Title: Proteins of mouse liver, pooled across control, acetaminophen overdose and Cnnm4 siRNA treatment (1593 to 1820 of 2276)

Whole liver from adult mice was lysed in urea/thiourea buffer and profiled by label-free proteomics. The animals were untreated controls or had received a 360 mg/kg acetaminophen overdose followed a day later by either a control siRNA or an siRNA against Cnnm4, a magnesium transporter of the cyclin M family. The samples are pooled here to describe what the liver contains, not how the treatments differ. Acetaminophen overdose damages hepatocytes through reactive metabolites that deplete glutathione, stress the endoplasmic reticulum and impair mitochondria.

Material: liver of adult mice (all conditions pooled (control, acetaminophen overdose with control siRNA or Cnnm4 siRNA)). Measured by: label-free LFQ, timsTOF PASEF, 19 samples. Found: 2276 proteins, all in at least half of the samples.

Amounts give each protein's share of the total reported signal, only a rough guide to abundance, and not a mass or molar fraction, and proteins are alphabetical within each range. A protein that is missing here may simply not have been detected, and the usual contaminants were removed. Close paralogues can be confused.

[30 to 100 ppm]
Abcb7 (Iron-sulfur clusters transporter ABCB7, mitochondrial) [Q61102]; Abcc6 (ATP-binding cassette sub-family C member 6) [Q9R1S7]; Abcf1 (ATP-binding cassette sub-family F member 1) [Q6P542]; Abcf3 (ATP-binding cassette sub-family F member 3) [Q8K268]; Abhd12 (Lysophosphatidylserine lipase ABHD12) [Q99LR1]; Abhd6 (Monoacylglycerol lipase ABHD6) [Q8R2Y0]; Acot3 (Acyl-coenzyme A thioesterase 3) [Q9QYR7]; Acp2 (Lysosomal acid phosphatase) [P24638]; Acsl4 (Long-chain-fatty-acid--CoA ligase 4) [Q9QUJ7]; Actl6a (Actin-like protein 6A) [Q9Z2N8]; Adh4 (All-trans-retinol dehydrogenase [NAD(+)] ADH4) [Q9QYY9]; Agfg2 (Arf-GAP domain and FG repeat-containing protein 2) [Q80WC7]; Agpat3 (1-acyl-sn-glycerol-3-phosphate acyltransferase gamma) [Q9D517]; Aimp1 (Aminoacyl tRNA synthase complex-interacting multifunctional protein 1) [P31230]; Aldh16a1 (Aldehyde dehydrogenase family 16 member A1) [Q571I9]; Ankfy1 (Rabankyrin-5) [Q810B6]; Aox1 (Aldehyde oxidase 1) [O54754]; Ap3m1 (AP-3 complex subunit mu-1) [Q9JKC8]; Apip (Methylthioribulose-1-phosphate dehydratase) [Q9WVQ5]; Arfgap2 (ADP-ribosylation factor GTPase-activating protein 2) [Q99K28]; Arl1 (ADP-ribosylation factor-like protein 1) [P61211]; Aspscr1 (Tether containing UBX domain for GLUT4) [Q8VBT9]; Atl2 (Atlastin-2) [Q6PA06]; Atox1 (Copper transport protein ATOX1) [O08997]; Atxn10 (Ataxin-10) [P28658]; Brcc3/Brcc3dc (Lys-63-specific deubiquitinase BRCC36) [P46737]; Bub3 (Mitotic checkpoint protein BUB3) [Q9WVA3]; Bzw1/Bzw2 (eIF5-mimic protein 2) [Q9CQC6].
Ca5a (Carbonic anhydrase 5A, mitochondrial) [P23589]; Camp (Cathelicidin antimicrobial peptide) [P51437]; Carhsp1 (Calcium-regulated heat stable protein 1) [Q9CR86]; Cast (Calpastatin) [P51125]; Cavin1 (Caveolae-associated protein 1) [O54724]; Cdk5rap3 (CDK5 regulatory subunit-associated protein 3) [Q99LM2]; Cfl2 (Cofilin-2) [P45591]; Chchd3 (MICOS complex subunit Mic19) [Q9CRB9]; Chp1 (Calcineurin B homologous protein 1) [P61022]; Ckb (Creatine kinase B-type) [Q04447]; Clpb (Mitochondrial disaggregase) [Q60649]; Clpx (ATP-dependent clpX-like chaperone, mitochondrial) [Q9JHS4]; Clta (Clathrin light chain A) [O08585]; Clybl (Citramalyl-CoA lyase, mitochondrial) [Q8R4N0]; Cmas (N-acylneuraminate cytidylyltransferase) [Q99KK2]; Cobll1 (Cordon-bleu protein-like 1) [Q3UMF0]; Cops2 (COP9 signalosome complex subunit 2) [P61202]; Cops6 (COP9 signalosome complex subunit 6) [O88545]; Copz1 (Coatomer subunit zeta-1) [P61924]; Coro1a (Coronin-1A) [O89053]; Cox7a2l (Cytochrome c oxidase subunit 7A2-like, mitochondrial) [Q61387]; Cr1l (Complement component receptor 1-like protein) [Q64735]; Crat (Carnitine O-acetyltransferase) [P47934]; Cryzl2 (Quinone oxidoreductase-like protein 2) [Q3UNZ8]; Ctsf (Cathepsin F) [Q9R013]; Ctsz (Cathepsin Z) [Q9WUU7]; Cyp2a5/Cyp2a4 (Cytochrome P450 2A5) [P20852]; Cyp2c54 (Cytochrome P450 2C54) [Q6XVG2].
Cyp4v2 (Cytochrome P450 4V2) [Q9DBW0]; Dap3 (Small ribosomal subunit protein mS29) [Q9ER88]; Ddx18 (ATP-dependent RNA helicase DDX18) [Q8K363]; Ddx3y (ATP-dependent RNA helicase DDX3Y) [Q62095]; Dhcr24 (Delta(24)-sterol reductase) [Q8VCH6]; Dnajb4 (DnaJ homolog subfamily B member 4) [Q9D832]; Dock3/Dock4 (Dedicator of cytokinesis protein 3) [Q8CIQ7]; Dsp (Desmoplakin) [E9Q557]; Ece1 (Endothelin-converting enzyme 1) [Q4PZA2]; Eea1 (Early endosome antigen 1) [Q8BL66]; Eftud2 (116 kDa U5 small nuclear ribonucleoprotein component) [O08810]; Eif3d (Eukaryotic translation initiation factor 3 subunit D) [O70194]; Eif3j1/Eif3j2 (Eukaryotic translation initiation factor 3 subunit J-A) [Q3UGC7]; Elane (Neutrophil elastase) [Q3UP87]; Emd (Emerin) [O08579]; Enpp3 (Ectonucleotide pyrophosphatase/phosphodiesterase family member 3) [Q6DYE8]; Epb41 (Protein 4.1) [P48193]; Epb41l5 (Band 4.1-like protein 5) [Q8BGS1]; Ergic1 (Endoplasmic reticulum-Golgi intermediate compartment protein 1) [Q9DC16]; Erp29 (Endoplasmic reticulum resident protein 29) [P57759]; Etnppl (Ethanolamine-phosphate phospho-lyase) [Q8BWU8]; Ewsr1 (RNA-binding protein EWS) [Q61545]; F13a1 (Coagulation factor XIII A chain) [Q8BH61]; Fads1 (Acyl-CoA (8-3)-desaturase) [Q920L1]; FAM120A (Constitutive coactivator of PPAR-gamma-like protein 1) [Q6A0A9]; Fdft1 (Squalene synthase) [P53798]; Fkbp5 (Peptidyl-prolyl cis-trans isomerase FKBP5) [Q64378]; Fkbp8 (Peptidyl-prolyl cis-trans isomerase FKBP8) [O35465].
Flot1 (Flotillin-1) [O08917]; Flot2 (Flotillin-2) [Q60634]; Fsip2 (Fibrous sheath-interacting protein 2) [A2ARZ3]; Ftl1 (Ferritin light chain 1) [P29391]; Galns (N-acetylgalactosamine-6-sulfatase) [Q571E4]; Gnai3 (Guanine nucleotide-binding protein G(i) subunit alpha-3) [Q9DC51]; Gnas (Guanine nucleotide-binding protein G(s) subunit alpha isoforms XLas) [Q6R0H7]; Hars1 (Histidine--tRNA ligase, cytoplasmic) [Q61035]; Hebp1 (Heme-binding protein 1) [Q9R257]; Hectd1 (E3 ubiquitin-protein ligase HECTD1) [Q69ZR2]; Helz2 (3'-5' exoribonuclease HELZ2) [E9QAM5]; Herc4 (Probable E3 ubiquitin-protein ligase HERC4) [Q6PAV2]; Hip1r (Huntingtin-interacting protein 1-related protein) [Q9JKY5]; Idh3g (Isocitrate dehydrogenase [NAD] subunit gamma 1, mitochondrial) [P70404]; Ido2 (Indoleamine 2,3-dioxygenase 2) [Q8R0V5]; Ifit1 (Antiviral innate immune response effector IFIT1) [Q64282]; Igkc (Immunoglobulin kappa constant) [P01837]; Impdh2 (Inosine-5'-monophosphate dehydrogenase 2) [P24547]; Itga2b (Integrin alpha-IIb) [Q9QUM0]; Itpa (Inosine triphosphate pyrophosphatase) [Q9D892]; L3hypdh (Trans-L-3-hydroxyproline dehydratase) [Q9CXA2]; Lamtor1 (Ragulator complex protein LAMTOR1) [Q9CQ22]; Lyplal1 (Lysophospholipase-like protein 1) [Q3UFF7]; Magohb/Magoh (Protein mago nashi homolog 2) [Q9CQL1]; Man2b1 (Lysosomal alpha-mannosidase) [O09159]; Map4 (Microtubule-associated protein 4) [P27546]; Mapk1 (Mitogen-activated protein kinase 1) [P63085]; Mat2b (Methionine adenosyltransferase 2 subunit beta) [Q99LB6].
Mcat (Malonyl-CoA-acyl carrier protein transacylase, mitochondrial) [Q8R3F5]; Mcee (Methylmalonyl-CoA epimerase, mitochondrial) [Q9D1I5]; Metap1 (Methionine aminopeptidase 1) [Q8BP48]; Metap2 (Methionine aminopeptidase 2) [O08663]; Mgll (Monoglyceride lipase) [O35678]; Mrpl10 (Large ribosomal subunit protein uL10m) [Q3TBW2]; Mrpl39 (Large ribosomal subunit protein mL39) [Q9JKF7]; Mrpl4 (Large ribosomal subunit protein uL4m) [Q9DCU6]; Mrps11 (Small ribosomal subunit protein uS11m) [Q9DCA2]; Mrps2 (Small ribosomal subunit protein uS2m) [Q924T2]; Mtdh (Protein LYRIC) [Q80WJ7]; Mtnd5 (NADH-ubiquinone oxidoreductase chain 5) [P03921]; Myo1c (Unconventional myosin-Ic) [Q9WTI7]; Naa15 (N-alpha-acetyltransferase 15, NatA auxiliary subunit) [Q80UM3]; Nat2 (Arylamine N-acetyltransferase 2) [P50295]; Ncln (BOS complex subunit NCLN) [Q8VCM8]; Ndufs5 (NADH dehydrogenase [ubiquinone] iron-sulfur protein 5) [Q99LY9]; Niban2 (Protein Niban 2) [Q8R1F1]; Ninj1 (Ninjurin-1) [O70131]; Nlrx1 (NLR family member X1) [Q3TL44]; Nmral1 (NmrA-like family domain-containing protein 1) [Q8K2T1]; Nnt (NAD(P) transhydrogenase, mitochondrial) [Q61941]; Nop56 (Nucleolar protein 56) [Q9D6Z1]; Nsf (Vesicle-fusing ATPase) [P46460]; Nudt8 (Mitochondrial coenzyme A diphosphatase NUDT8) [Q9CR24]; Ogt (UDP-N-acetylglucosamine--peptide N-acetylglucosaminyltransferase 110 kDa subunit) [Q8CGY8]; Os9 (Protein OS-9) [Q8K2C7]; Osbpl9 (Oxysterol-binding protein-related protein 9) [A2A8Z1].
P03987 (Ig gamma-3 chain C region); Pacsin3 (Protein kinase C and casein kinase II substrate protein 3) [Q99JB8]; Parp9 (Protein mono-ADP-ribosyltransferase PARP9) [Q8CAS9]; Parva (Alpha-parvin) [Q9EPC1]; Pcyt1a/Pcyt1b (Choline-phosphate cytidylyltransferase A) [P49586]; Pdcd4 (Programmed cell death protein 4) [Q61823]; Pdlim1 (PDZ and LIM domain protein 1) [O70400]; Pdlim5 (PDZ and LIM domain protein 5) [Q8CI51]; Pef1 (Peflin) [Q8BFY6]; Pex11g (Peroxisomal membrane protein 11C) [Q6P6M5]; Pex16 (Peroxisomal membrane protein PEX16) [Q91XC9]; Pex19 (Peroxisomal biogenesis factor 19) [Q8VCI5]; Pgp (Glycerol-3-phosphate phosphatase) [Q8CHP8]; Pik3ap1 (Phosphoinositide 3-kinase adapter protein 1) [Q9EQ32]; Plbd2 (Putative phospholipase B-like 2) [Q3TCN2]; Ppp6c (Serine/threonine-protein phosphatase 6 catalytic subunit) [Q9CQR6]; Prkra (Interferon-inducible double-stranded RNA-dependent protein kinase activator A) [Q9WTX2]; Prrc2a (Protein PRRC2A) [Q7TSC1]; Psmb10 (Proteasome subunit beta type-10) [O35955]; Psmb6 (Proteasome subunit beta type-6) [Q60692]; Puf60 (Poly(U)-binding-splicing factor PUF60) [Q3UEB3]; Purb (Transcriptional regulator protein Pur-beta) [O35295]; Q5EBG8 (Uncharacterized protein C1orf50 homolog); Qsox1 (Sulfhydryl oxidase 1) [Q8BND5]; Rab10 (Ras-related protein Rab-10) [P61027]; Rab21 (Ras-related protein Rab-21) [P35282]; Rab35 (Ras-related protein Rab-35) [Q6PHN9]; Rab5a (Ras-related protein Rab-5A) [Q9CQD1].
Ranbp1 (Ran-specific GTPase-activating protein) [P34022]; Ranbp2 (E3 SUMO-protein ligase RanBP2) [Q9ERU9]; Rbbp7 (Histone-binding protein RBBP7) [Q60973]; Rbm14 (RNA-binding protein 14) [Q8C2Q3]; Rbm25 (RNA-binding protein 25) [B2RY56]; Rbm3 (RNA-binding protein 3) [O89086]; Rbm39 (RNA-binding protein 39) [Q8VH51]; Rbm47 (RNA-binding protein 47) [Q91WT8]; Rbmxl1/Rbmx (RNA binding motif protein, X-linked-like-1) [Q91VM5]; Rcc1 (Regulator of chromosome condensation) [Q8VE37]; Rdh11 (Retinol dehydrogenase 11) [Q9QYF1]; Rnaset2b/Rnaset2a (Ribonuclease T2-B) [C0HKG6]; Rnmt (mRNA cap guanine-N(7) methyltransferase) [Q9D0L8]; Rprd1b/Rprd1a (Regulation of nuclear pre-mRNA domain-containing protein 1B) [Q9CSU0]; Rps6 (Small ribosomal subunit protein eS6) [P62754]; Rtn4ip1 (NAD(P)H oxidoreductase RTN4IP1, mitochondrial) [Q924D0]; S100a10 (Protein S100-A10) [P08207]; Scyl2 (SCY1-like protein 2) [Q8CFE4]; Sdf2l1 (Stromal cell-derived factor 2-like protein 1) [Q9ESP1]; Sec61g (Protein transport protein Sec61 subunit gamma) [P60060]; Sgpl1 (Sphingosine-1-phosphate lyase 1) [Q8R0X7]; Sgta (Small glutamine-rich tetratricopeptide repeat-containing protein alpha) [Q8BJU0]; Sirt5 (NAD-dependent protein deacylase sirtuin-5, mitochondrial) [Q8K2C6]; Slc25a42 (Mitochondrial coenzyme A transporter SLC25A42) [Q8R0Y8]; Sntb1 (Beta-1-syntrophin) [Q99L88]; Snx1 (Sorting nexin-1) [Q9WV80]; Snx4 (Sorting nexin-4) [Q91YJ2]; Snx9 (Sorting nexin-9) [Q91VH2].
Spag9 (C-Jun-amino-terminal kinase-interacting protein 4) [Q58A65]; Srm (Spermidine synthase) [Q64674]; Srpra (Signal recognition particle receptor subunit alpha) [Q9DBG7]; Ssr1 (Translocon-associated protein subunit alpha) [Q9CY50]; Strn (Striatin) [O55106]; Stxbp2 (Syntaxin-binding protein 2) [Q64324]; Supt5h (Transcription elongation factor SPT5) [O55201]; Surf4 (Surfeit locus protein 4) [Q64310]; Taco1 (Translational activator of cytochrome c oxidase 1) [Q8K0Z7]; Tfr2 (Transferrin receptor protein 2) [Q9JKX3]; Timm13 (Mitochondrial import inner membrane translocase subunit Tim13) [P62075]; Timm23 (Mitochondrial import inner membrane translocase subunit Tim23) [Q9WTQ8]; Tm9sf2 (Transmembrane 9 superfamily member 2) [P58021]; Tmed4 (Transmembrane emp24 domain-containing protein 4) [Q8R1V4]; Tmpo (Lamina-associated polypeptide 2, isoforms beta/delta/epsilon/gamma) [Q61029]; Tomm40 (Mitochondrial import receptor subunit TOM40 homolog) [Q9QYA2]; Tpm1 (Tropomyosin alpha-1 chain) [P58771]; Trnt1 (CCA tRNA nucleotidyltransferase 1, mitochondrial) [Q8K1J6]; Ttn (Titin) [A2ASS6]; Tubb6 (Tubulin beta-6 chain) [Q922F4]; Txn2 (Thioredoxin, mitochondrial) [P97493]; Txndc12 (Thioredoxin domain-containing protein 12) [Q9CQU0]; Ube2l3 (Ubiquitin-conjugating enzyme E2 L3) [P68037]; Ube2v2 (Ubiquitin-conjugating enzyme E2 variant 2) [Q9D2M8]; Ubqln2 (Ubiquilin-2) [Q9QZM0]; Ugt3a1 (UDP-glucuronosyltransferase 3A1) [Q3UP75]; Usp9x (Ubiquitin carboxyl-terminal hydrolase 9X) [P70398]; Vps26a (Vacuolar protein sorting-associated protein 26A) [P40336].
Vps35l (VPS35 endosomal protein-sorting factor-like) [Q8BWQ6]; Wdr82 (WD repeat-containing protein 82) [Q8BFQ4]; Xpnpep3 (Xaa-Pro aminopeptidase 3) [B7ZMP1]; Yif1a (Protein YIF1A) [Q91XB7].